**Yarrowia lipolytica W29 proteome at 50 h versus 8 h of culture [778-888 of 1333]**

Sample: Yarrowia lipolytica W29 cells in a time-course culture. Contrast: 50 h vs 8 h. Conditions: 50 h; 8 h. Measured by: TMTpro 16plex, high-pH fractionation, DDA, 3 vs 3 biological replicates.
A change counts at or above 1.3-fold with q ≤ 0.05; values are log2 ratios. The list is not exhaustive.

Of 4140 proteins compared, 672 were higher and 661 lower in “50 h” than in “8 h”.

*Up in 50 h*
Note:Protein of unknown function (YALI_ATCC20460_C005990.1): +0.6, 3/3 agree; Note:Protein of unknown function (YALI_ATCC20460_D001300.1): +0.6, 3/3 agree; Note:Protein of unknown function (YALI_ATCC20460_C002710.1): +0.6, 3/3 agree; Note:Similar to TKL1 Transketolase (Kluyveromyces lactis (strain ATCC 8585 / CBS 2359 / DSM 70799 / NBRC 1267 / NRRL Y-1140 / WM37)) (YALI_ATCC20460_E002860.1): +0.6, 3/3 agree; Note:Similar to GRP2 Putative NADPH-dependent methylglyoxal reductase GRP2 (Candida albicans (strain SC5314 / ATCC MYA-2876)) (YALI_ATCC20460_D005120.1): +0.6, 3/3 agree; Note:Protein of unknown function (YALI_ATCC20460_E008070.1): +0.6, 3/3 agree; Note:Similar to MCD4 GPI ethanolamine phosphate transferase 1 (Yarrowia lipolytica (strain CLIB 122 / E 150)) (YALI_ATCC20460_F008670.1): +0.6, 3/3 agree; Note:Similar to PST2 Protoplast secreted protein 2 (Saccharomyces cerevisiae (strain ATCC 204508 / S288c)) (YALI_ATCC20460_E007090.1): +0.6, 3/3 agree; Note:Similar to HSP31 Glutathione-independent glyoxalase HSP31 (Saccharomyces cerevisiae (strain ATCC 204508 / S288c)) (YALI_ATCC20460_F000280.1): +0.6, 3/3 agree; Note:Similar to vps74 Vacuolar protein sorting-associated protein 74 (Schizosaccharomyces pombe (strain 972 / ATCC 24843)) (YALI_ATCC20460_D001410.1): +0.6, 3/3 agree; Note:Protein of unknown function (YALI_ATCC20460_E000260.1): +0.6, 3/3 agree; Note:Similar to ALDH3B1 Aldehyde dehydrogenase family 3 member B1 (Bos taurus) (HFD3): +0.6, 3/3 agree; Note:Similar to CTF1-ALPHA Cutinase transcription factor 1 alpha (Fusarium vanettenii) (POR1): +0.6, 3/3 agree; Note:Similar to AVO2 Target of rapamycin complex 2 subunit AVO2 (Saccharomyces cerevisiae (strain ATCC 204508 / S288c)) (YALI_ATCC20460_D008880.1): +0.6, 3/3 agree; Note:Similar to GAS1 1,3-beta-glucanosyltransferase GAS1 (Saccharomyces cerevisiae (strain ATCC 204508 / S288c)) (YALI_ATCC20460_D002410.1): +0.6, 3/3 agree; Note:Similar to HSP31 Glutathione-independent glyoxalase HSP31 (Saccharomyces cerevisiae (strain ATCC 204508 / S288c)) (YALI_ATCC20460_C008360.1): +0.6, 3/3 agree; Note:Similar to ams1 Alpha-mannosidase (Schizosaccharomyces pombe (strain 972 / ATCC 24843)) (YALI_ATCC20460_D008900.1): +0.6, 3/3 agree; Note:Similar to pop1 Ribonucleases P/MRP protein subunit pop1 (Schizosaccharomyces pombe (strain 972 / ATCC 24843)) (YALI_ATCC20460_E011810.1): +0.6, 3/3 agree; Note:Similar to ALY2 Arrestin-related trafficking adapter 3 (Saccharomyces cerevisiae (strain ATCC 204508 / S288c)) (YALI_ATCC20460_B000180.1): +0.6, 3/3 agree; Note:Similar to HTZ1 Histone H2A.Z (Yarrowia lipolytica (strain CLIB 122 / E 150)) (HTZ1): +0.6, 3/3 agree; Note:Similar to PMA1 Plasma membrane ATPase 1 (Saccharomyces cerevisiae (strain ATCC 204508 / S288c)) (YALI_ATCC20460_B008950.1): +0.6, 3/3 agree.
Note:Similar to SPBC216.01c Uncharacterized protein C216.01c (Schizosaccharomyces pombe (strain 972 / ATCC 24843)) (YALI_ATCC20460_A005420.1): +0.6, 3/3 agree; Note:Similar to tsc2 Tuberous sclerosis 2 protein homolog (Schizosaccharomyces pombe (strain 972 / ATCC 24843)) (YALI_ATCC20460_E003100.1): +0.6, 3/3 agree; Note:Similar to mdm28 LETM1 domain-containing protein mdm28, mitochondrial (Schizosaccharomyces pombe (strain 972 / ATCC 24843)) (YALI_ATCC20460_F006620.1): +0.6, 3/3 agree; Note:Similar to YBR096W Probable thioesterase YBR096W (Saccharomyces cerevisiae (strain ATCC 204508 / S288c)) (YALI_ATCC20460_B003870.1): +0.6, 3/3 agree; Note:Similar to RCF1 Respiratory supercomplex factor 1, mitochondrial (Yarrowia lipolytica (strain CLIB 122 / E 150)) (RCF1): +0.6, 3/3 agree; Note:Similar to ATH1 Periplasmic/secreted acid trehalase ATH1 (Candida glabrata) (YALI_ATCC20460_E003310.1): +0.6, 3/3 agree; Note:Similar to Vps33a Vacuolar protein sorting-associated protein 33A (Rattus norvegicus) (YALI_ATCC20460_F001860.1): +0.6, 3/3 agree; Note:Similar to KGD1 2-oxoglutarate dehydrogenase, mitochondrial (Saccharomyces cerevisiae (strain ATCC 204508 / S288c)) (YALI_ATCC20460_E013840.1): +0.6, 3/3 agree; Note:Protein of unknown function (YALI_ATCC20460_E001660.1): +0.6, 3/3 agree; Note:Similar to IDE Insulin-degrading enzyme (Bos taurus) (YALI_ATCC20460_E007310.1): +0.6, 3/3 agree; Note:Protein of unknown function (YALI_ATCC20460_E014410.1): +0.6, 3/3 agree; Note:Protein of unknown function (YALI_ATCC20460_E004890.1): +0.6, 3/3 agree; Note:Similar to OXA1 Mitochondrial inner membrane protein OXA1 (Saccharomyces cerevisiae (strain ATCC 204508 / S288c)) (YALI_ATCC20460_F013300.1): +0.6, 3/3 agree; Note:Similar to VMA6 V-type proton ATPase subunit d (Saccharomyces cerevisiae (strain ATCC 204508 / S288c)) (YALI_ATCC20460_F006760.1): +0.6, 3/3 agree; Note:Similar to ENV7 Serine/threonine-protein kinase ENV7 (Saccharomyces cerevisiae (strain ATCC 204508 / S288c)) (YALI_ATCC20460_B001860.1): +0.6, 3/3 agree; Note:Similar to BOS1 Protein transport protein BOS1 (Yarrowia lipolytica (strain CLIB 122 / E 150)) (BOS1): +0.6, 3/3 agree; Note:Similar to KEX1 Pheromone-processing carboxypeptidase KEX1 (Yarrowia lipolytica (strain CLIB 122 / E 150)) (KEX1): +0.6, 3/3 agree; Note:Similar to GDE1 Glycerophosphocholine phosphodiesterase GDE1 (Candida albicans (strain SC5314 / ATCC MYA-2876)) (YALI_ATCC20460_E013520.1): +0.6, 3/3 agree; Note:Similar to psi1 Protein psi1 (Schizosaccharomyces pombe (strain 972 / ATCC 24843)) (YALI_ATCC20460_E005620.1): +0.6, 3/3 agree; Note:Similar to ROG1 Putative lipase ROG1 (Saccharomyces cerevisiae (strain ATCC 204508 / S288c)) (YALI_ATCC20460_D011260.1): +0.6, 3/3 agree; Note:Similar to MTS1 Sphingolipid C9-methyltransferase (Candida albicans (strain SC5314 / ATCC MYA-2876)) (YALI_ATCC20460_C008160.1): +0.6, 3/3 agree.
Note:Similar to RAB11B Ras-related protein Rab-11B (Bos taurus) (YALI_ATCC20460_D005970.1): +0.6, 3/3 agree; Note:Similar to MIC10 MICOS complex subunit MIC10 (Eremothecium gossypii (strain ATCC 10895 / CBS 109.51 / FGSC 9923 / NRRL Y-1056)) (YALI_ATCC20460_D007620.1): +0.6, 3/3 agree; Note:Similar to PSR1 Phosphatase PSR1 (Saccharomyces cerevisiae (strain ATCC 204508 / S288c)) (YALI_ATCC20460_D004850.1): +0.6, 3/3 agree; Note:Similar to PEX23 Peroxisomal membrane protein PEX23 (Ogataea parapolymorpha (strain ATCC 26012 / BCRC 20466 / JCM 22074 / NRRL Y-7560 / DL-1)) (YALI_ATCC20460_D011230.1): +0.6, 3/3 agree; Note:Similar to MHO1 MEMO1 family protein MHO1 (Saccharomyces cerevisiae (strain ATCC 204508 / S288c)) (YALI_ATCC20460_C008140.1): +0.6, 3/3 agree; Note:Similar to YMR196W Uncharacterized protein YMR196W (Saccharomyces cerevisiae (strain ATCC 204508 / S288c)) (YALI_ATCC20460_B000930.1): +0.6, 3/3 agree; Note:Similar to YMR027W Damage-control phosphatase YMR027W (Saccharomyces cerevisiae (strain ATCC 204508 / S288c)) (YALI_ATCC20460_A003020.1): +0.6, 3/3 agree; Note:Similar to CLPTM1 Putative lipid scramblase CLPTM1 (Homo sapiens) (YALI_ATCC20460_D006500.1): +0.6, 3/3 agree; Note:Similar to BMH1 14-3-3 protein homolog (Candida albicans (strain SC5314 / ATCC MYA-2876)) (YALI_ATCC20460_B005660.1): +0.6, 3/3 agree; Note:Similar to AIM14 Probable metalloreductase AIM14 (Yarrowia lipolytica (strain CLIB 122 / E 150)) (YALI_ATCC20460_F007660.1): +0.6, 3/3 agree; Note:Similar to SEC10 Exocyst complex component SEC10 (Saccharomyces cerevisiae (strain ATCC 204508 / S288c)) (YALI_ATCC20460_C000660.1): +0.6, 3/3 agree; Note:Similar to GPI10 GPI mannosyltransferase 3 (Yarrowia lipolytica (strain CLIB 122 / E 150)) (GPI10): +0.6, 3/3 agree; Note:Similar to TSC10 3-ketodihydrosphingosine reductase TSC10 (Yarrowia lipolytica (strain CLIB 122 / E 150)) (TSC10): +0.6, 3/3 agree; Note:Similar to POLL DNA polymerase lambda (Macaca fascicularis) (YALI_ATCC20460_D005110.1): +0.6, 3/3 agree.

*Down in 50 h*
Note:Similar to TOS1 Probable circularly permuted 1,3-beta-glucanase TOS1 (Saccharomyces cerevisiae (strain ATCC 204508 / S288c)) (YALI_ATCC20460_A005470.1): -0.7, 3/3 agree; Note:Similar to SPAC824.09c Uncharacterized protein C824.09c (Schizosaccharomyces pombe (strain 972 / ATCC 24843)) (YALI_ATCC20460_F005970.1): -0.7, 3/3 agree; Note:Similar to KAR2 Endoplasmic reticulum chaperone BiP (Yarrowia lipolytica (strain CLIB 122 / E 150)) (KAR2): -0.7, 3/3 agree; Note:Similar to HOM2 Aspartate-semialdehyde dehydrogenase (Candida albicans (strain SC5314 / ATCC MYA-2876)) (YALI_ATCC20460_D005600.1): -0.7, 3/3 agree; Note:Similar to zuo1 Zuotin (Schizosaccharomyces pombe (strain 972 / ATCC 24843)) (YALI_ATCC20460_A000220.1): -0.7, 3/3 agree; Note:Similar to alc-1 Allantoicase (Neurospora crassa (strain ATCC 24698 / 74-OR23-1A / CBS 708.71 / DSM 1257 / FGSC 987)) (YALI_ATCC20460_D007470.1): -0.7, 3/3 agree; Note:Protein of unknown function (YALI_ATCC20460_C001240.1): -0.7, 3/3 agree; Note:Similar to AXL2 Axial budding pattern protein 2 (Saccharomyces cerevisiae (strain ATCC 204508 / S288c)) (YALI_ATCC20460_D002140.1): -0.6, 3/3 agree; Note:Protein of unknown function (YALI_ATCC20460_E003390.1): -0.6, 3/3 agree; Note:Similar to MRPS17 Small ribosomal subunit protein uS17m (Saccharomyces cerevisiae (strain ATCC 204508 / S288c)) (YALI_ATCC20460_C003120.1): -0.6, 3/3 agree; Note:Similar to ARG1 Argininosuccinate synthase (Saccharomyces cerevisiae (strain ATCC 204508 / S288c)) (YALI_ATCC20460_D011290.1): -0.6, 3/3 agree; Note:Similar to MRPL2 Large ribosomal subunit protein bL27m (Yarrowia lipolytica (strain CLIB 122 / E 150)) (MRPL2): -0.6, 3/3 agree; Note:Similar to glt1 Glutamate synthase (YALI_ATCC20460_B008070.1): -0.6, 3/3 agree; Note:Similar to met8 Siroheme biosynthesis protein met8 (Schizosaccharomyces pombe (strain 972 / ATCC 24843)) (YALI_ATCC20460_E004730.1): -0.6, 3/3 agree.
Note:Similar to DBF20 Serine/threonine-protein kinase DBF20 (Saccharomyces cerevisiae (strain ATCC 204508 / S288c)) (YALI_ATCC20460_B005590.1): -0.6, 3/3 agree; Note:Similar to GCN20 Protein GCN20 (Saccharomyces cerevisiae (strain ATCC 204508 / S288c)) (YALI_ATCC20460_E001650.1): -0.6, 3/3 agree; Note:Similar to EFM2 Protein-lysine N-methyltransferase EFM2 (Saccharomyces cerevisiae (strain ATCC 204508 / S288c)) (YALI_ATCC20460_C001430.1): -0.6, 3/3 agree; Note:Similar to SPAP8A3.06 Splicing factor U2AF 23 kDa subunit (Schizosaccharomyces pombe (strain 972 / ATCC 24843)) (YALI_ATCC20460_F002740.1): -0.6, 3/3 agree; Note:Similar to RBG2 Ribosome-interacting GTPase 2 (Saccharomyces cerevisiae (strain ATCC 204508 / S288c)) (YALI_ATCC20460_B005080.1): -0.6, 3/3 agree; Note:Similar to MRPL1 Large ribosomal subunit protein uL1m (Saccharomyces cerevisiae (strain ATCC 204508 / S288c)) (YALI_ATCC20460_D005300.1): -0.6, 3/3 agree; Note:Similar to SSZ1 Ribosome-associated complex subunit SSZ1 (Saccharomyces cerevisiae (strain ATCC 204508 / S288c)) (YALI_ATCC20460_B004890.1): -0.6, 3/3 agree; Note:Similar to ampp Probable Xaa-Pro aminopeptidase P (Neurospora crassa (strain ATCC 24698 / 74-OR23-1A / CBS 708.71 / DSM 1257 / FGSC 987)) (YALI_ATCC20460_E007890.1): -0.6, 3/3 agree; Note:Similar to CYC3 Holocytochrome-c synthase (Candida albicans (strain WO-1)) (YALI_ATCC20460_C005170.1): -0.6, 3/3 agree; Note:Protein of unknown function (YALI_ATCC20460_D003310.1): -0.6, 3/3 agree; Note:Similar to FPR2 FK506-binding protein 2 (Yarrowia lipolytica (strain CLIB 122 / E 150)) (FPR2): -0.6, 3/3 agree; Note:Similar to RPL9B Large ribosomal subunit protein uL6 (Candida albicans (strain SC5314 / ATCC MYA-2876)) (YALI_ATCC20460_E011840.1): -0.6, 3/3 agree; Note:Similar to LHS1 Heat shock protein 70 homolog LHS1 (Saccharomyces cerevisiae (strain ATCC 204508 / S288c)) (YALI_ATCC20460_B003360.1): -0.6, 3/3 agree; Note:Protein of unknown function (YALI_ATCC20460_C000780.1): -0.6, 3/3 agree.
Note:Similar to SPAC8C9.11 Uncharacterized bolA-like protein C8C9.11 (Schizosaccharomyces pombe (strain 972 / ATCC 24843)) (YALI_ATCC20460_D008390.1): -0.6, 3/3 agree; Note:Protein of unknown function (YALI_ATCC20460_B005950.1): -0.6, 3/3 agree; Note:Protein of unknown function (YALI_ATCC20460_A003390.1): -0.6, 3/3 agree; Note:Similar to panB 3-methyl-2-oxobutanoate hydroxymethyltransferase (Emericella nidulans (strain FGSC A4 / ATCC 38163 / CBS 112.46 / NRRL 194 / M139)) (YALI_ATCC20460_B007670.1): -0.6, 3/3 agree; Note:Similar to DNAJC21 DnaJ homolog subfamily C member 21 (Bos taurus) (YALI_ATCC20460_B006100.1): -0.6, 3/3 agree; Note:Similar to SWC5 SWR1-complex protein 5 (Yarrowia lipolytica (strain CLIB 122 / E 150)) (SWC5): -0.6, 3/3 agree; Note:Similar to rpc37 DNA-directed RNA polymerase III subunit rpc5 (Schizosaccharomyces pombe (strain 972 / ATCC 24843)) (YALI_ATCC20460_D007970.1): -0.6, 3/3 agree; Note:Protein of unknown function (YALI_ATCC20460_F003460.1): -0.6, 3/3 agree; Note:Similar to YDR514C Uncharacterized protein YDR514C (Saccharomyces cerevisiae (strain ATCC 204508 / S288c)) (YALI_ATCC20460_B005580.1): -0.6, 3/3 agree; Note:Similar to SPBC1773.03c Uncharacterized aminotransferase C1771.03c (Schizosaccharomyces pombe (strain 972 / ATCC 24843)) (YALI_ATCC20460_A002710.1): -0.6, 3/3 agree; Note:Similar to SEC9 Protein transport protein SEC9 (Yarrowia lipolytica (strain CLIB 122 / E 150)) (SEC9): -0.6, 3/3 agree; Note:Similar to NSR1 Nuclear localization sequence-binding protein (Saccharomyces cerevisiae (strain ATCC 204508 / S288c)) (YALI_ATCC20460_F005680.1): -0.6, 3/3 agree; Note:Similar to FSH2 Family of serine hydrolases 2 (Saccharomyces cerevisiae (strain ATCC 204508 / S288c)) (YALI_ATCC20460_D006800.1): -0.6, 3/3 agree; Note:Protein of unknown function (YALI_ATCC20460_F007750.1): -0.6, 3/3 agree.
Note:Protein of unknown function (YALI_ATCC20460_A005890.1): -0.6, 3/3 agree; Note:Similar to RPL33B Large ribosomal subunit protein eL33B (Saccharomyces cerevisiae (strain ATCC 204508 / S288c)) (YALI_ATCC20460_E013120.1): -0.6, 3/3 agree; Note:Similar to rpl36 Large ribosomal subunit protein eL36 (Trichoderma hamatum) (YALI_ATCC20460_E012460.1): -0.6, 3/3 agree; Note:Similar to KRS1 Lysine--tRNA ligase, cytoplasmic (Saccharomyces cerevisiae (strain ATCC 204508 / S288c)) (YALI_ATCC20460_F006790.1): -0.6, 3/3 agree; Note:Protein of unknown function (YALI_ATCC20460_B002200.1): -0.6, 3/3 agree; Note:Similar to RPS1 Small ribosomal subunit protein eS1 (Yarrowia lipolytica (strain CLIB 122 / E 150)) (RPS1): -0.6, 3/3 agree; Note:Similar to MES1 Methionine--tRNA ligase, cytoplasmic (Saccharomyces cerevisiae (strain ATCC 204508 / S288c)) (YALI_ATCC20460_F012300.1): -0.6, 3/3 agree; Note:Protein of unknown function (YALI_ATCC20460_E002310.1): -0.6, 3/3 agree; Note:Similar to PLP2 Phosducin-like protein 2 (Saccharomyces cerevisiae (strain ATCC 204508 / S288c)) (YALI_ATCC20460_D005440.1): -0.6, 3/3 agree; Note:Similar to MRPL7 Large ribosomal subunit protein uL5m (Saccharomyces cerevisiae (strain ATCC 204508 / S288c)) (YALI_ATCC20460_B000760.1): -0.6, 3/3 agree; Note:Similar to RPL2 Large ribosomal subunit protein uL2 (Candida albicans (strain SC5314 / ATCC MYA-2876)) (YALI_ATCC20460_F010410.1): -0.6, 3/3 agree; Note:Similar to HMGCL Hydroxymethylglutaryl-CoA lyase, mitochondrial (Bos taurus) (YALI_ATCC20460_B009170.1): -0.6, 3/3 agree; Note:Similar to PRX1 Peroxiredoxin PRX1, mitochondrial (Saccharomyces cerevisiae (strain ATCC 204508 / S288c)) (YALI_ATCC20460_A006080.1): -0.6, 3/3 agree.